Title: Rattus norvegicus Flot1 (Flotillin-1)

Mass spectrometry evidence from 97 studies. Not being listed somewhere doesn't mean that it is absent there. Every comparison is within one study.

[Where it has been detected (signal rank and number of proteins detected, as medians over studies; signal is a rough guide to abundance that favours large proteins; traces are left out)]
- blood [rank 81 of 1400 (1 study)]
- biotube graft [rank 120 of 1600 (1 study)]
- glomerulus [rank 420 of 6200 (1 study)]
- PC12 cells [rank 340 of 3600 (1 study)]
- atrial cardiomyocytes [rank 420 of 4400 (1 study)]
- medial amygdala [rank 460 of 4500 (1 study)]
- cerebellum molecular layer [rank 570 of 5100 (1 study)]
- medial prefrontal cortex [rank 550 of 4500 (1 study)]
- Sertoli cells [rank 570 of 4400 (1 study)]
- neurointermediate lobe of pituitary [rank 750 of 7400 (2 studies, 560 to 930)]
- R28 cells [rank 570 of 4200 (1 study)]
- heart ventricle [rank 420 of 2100 (1 study)]
- cerebellar white matter [rank 760 of 4900 (1 study)]
- trigeminal ganglion [rank 790 of 4800 (1 study)]
- cardiomyocyte-neuron co-culture [rank 570 of 2500 (1 study)]
- heart left ventricle [rank 670 of 3300 (4 studies, 470 to 1300)]
- lateral septum [rank 770 of 3800 (1 study)]
- kidney tubules [rank 970 of 5900 (1 study)]
- heart [rank 720 of 3100 (12 studies, middle half 580 to 880)]
- lung [rank 950 of 5100 (3 studies, 950 to 1100)]
- NR8383 cells [rank 820 of 3700 (2 studies, 740 to 900)]
- nucleus accumbens [rank 1100 of 5900 (2 studies, 640 to 1500)]
- hippocampus [rank 930 of 4400 (9 studies, middle half 650 to 1100)]
- spinal dorsal horn [rank 630 of 1700 (1 study)]
- bone marrow mesenchymal stromal cells [rank 1400 of 7300 (1 study)]
- cardiomyocytes [rank 1000 of 3500 (4 studies, 430 to 2000)]
- C6 cells [rank 640 of 1300 (1 study)]
- ependymal cells [rank 600 of 1100 (1 study)]
- kidney [rank 1300 of 5100 (5 studies, 980 to 1600)]
- NR8383 macrophages [rank 670 of 1300 (1 study)]
- cochlea [rank 860 of 2000 (1 study)]
- spinal cord [rank 1400 of 5500 (4 studies, 740 to 4700)]
- oligodendrocyte precursor cells [rank 1200 of 3400 (1 study)]
- frontal cortex [rank 1500 of 5800 (2 studies, 750 to 2300)]
- skeletal muscle [rank 1100 of 2600 (2 studies, 1000 to 1100)]
- spleen [rank 1200 of 2600 (1 study)]
- brain [rank 1300 of 3000 (8 studies, middle half 1100 to 1400)]
- INS-1 cells [rank 1700 of 5000 (1 study)]
- primitive heart tube [rank 2000 of 7100 (1 study)]
- cortical neurons [rank 1700 of 4700 (1 study)]
- colon [rank 1200 of 1800 (1 study)]
- astrocytes [rank 1700 of 3700 (1 study)]
- submandibular gland [rank 2000 of 4700 (1 study)]
- prostate [rank 1800 of 3900 (1 study)]
- neocortex [rank 1700 of 3300 (1 study)]
- cerebral cortex [rank 1900 of 3900 (1 study)]
- liver [rank 1800 of 3600 (6 studies, 1200 to 2100)]
- cultured neuronal cells [rank 2500 of 6300 (1 study)]
- cardiac fibroblasts [rank 1700 of 2800 (1 study)]
- right ventricle [rank 1900 of 3200 (2 studies, 480 to 3200)]
- INS-1 832/13 cells [rank 2000 of 3200 (1 study)]
- heart primordium [rank 3100 of 7200 (1 study)]
- left ventricle [rank 2800 of 5400 (1 study)]
- INS-1E cells [rank 3900 of 10000 (1 study)]
- thymus [rank 2500 of 3800 (1 study)]
- left atrium [rank 3500 of 5600 (1 study)]
- testis [rank 3800 of 5600 (1 study)]
- right atrium [rank 3900 of 5700 (1 study)]

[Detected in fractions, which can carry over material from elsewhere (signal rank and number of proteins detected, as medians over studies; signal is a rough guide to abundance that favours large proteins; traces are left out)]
- C6 cells, extracellular vesicles [rank 38 of 140 (1 study)]
- prefrontal cortex, synaptosomes [rank 140 of 1800 (1 study)]
- L6 myoblasts, membranes [rank 310 of 6200 (1 study)]
- right ventricle, mitochondria [rank 280 of 2500 (1 study)]
- frontal cortex, synaptosomes [rank 460 of 6700 (1 study)]
- cultured neurons, membranes [rank 290 of 2300 (1 study)]
- hippocampus, synaptosomes [rank 350 of 2100 (1 study)]
- PC12 cells, culture medium [rank 320 of 1200 (1 study)]
- INS-1E cells, nucleus [rank 1100 of 9300 (1 study)]
- brain, synaptic vesicles [rank 760 of 3200 (1 study)]
- liver, microsomes [rank 1000 of 5400 (1 study)]
- cultured neuronal cells, culture medium [rank 740 of 2900 (1 study)]
- hippocampus, synaptoneurosomes [rank 1000 of 3800 (1 study)]

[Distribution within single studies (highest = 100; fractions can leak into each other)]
- heart 100, brain 71, lung 64, spleen 52, down to testis 18
- lung 100, skeletal muscle 88, kidney 77, testis 14
- fractions of INS-1E cells: nucleus 100, whole 12, membranes 2, cytoplasm 1

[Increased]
- angiotumoroid (tumor cells plus microvascular fragments) vs microvascular fragment spheroid — angiotumoroids of primary rat breast tumor cells co-cultured with adipose-derived microvascular fragments in low-attachment culture vs spheroids of rat adipose-derived microvascular fragments grown in low-attachment culture — quantified only in Angiotumoroid (n=4)
- spontaneously hypertensive vs normotensive Wistar Kyoto rats at 30 weeks — cerebral arteries of spontaneously hypertensive rats vs cerebral arteries of Wistar Kyoto rats — 2.1x (n=4)
- spontaneously hypertensive vs Wistar Kyoto rats, both 30 weeks old — frontal cortex of 30-week-old rats — 2.2x (n=4)
- spontaneously hypertensive vs Wistar Kyoto rats, both 40 weeks old — frontal cortex of 40-week-old rats — 2.7x (n=4)

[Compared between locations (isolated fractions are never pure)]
- cytoplasm vs total lysate — Rattus norvegicus INS-1E cells — 14x lower (n=3)
- membrane fraction vs total lysate — Rattus norvegicus INS-1E cells — 6.1x lower (n=3)
- nucleus vs total lysate — Rattus norvegicus INS-1E cells — 7.7x higher (n=3)
- tubules vs glomeruli, after ex vivo perifusion — Rattus norvegicus — 2.8x lower (n=3)
- liver vs brain — Rattus norvegicus — 3.7x lower (n=8, technical repeats)
- testis vs kidney — Rattus norvegicus — 5.2x lower (n=4)